EOG090X0AVX (Eukaryotic translation initiation factor 2 subunit 2) in Daphnia magna

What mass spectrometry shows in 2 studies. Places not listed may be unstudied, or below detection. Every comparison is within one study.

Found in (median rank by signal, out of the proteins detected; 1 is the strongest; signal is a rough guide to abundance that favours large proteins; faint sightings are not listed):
- gut	no. 1100 of 5000 (1 study)
- whole body	no. 1200 of 4400 (1 study)
- whole organism	no. 1400 of 2300 (1 study)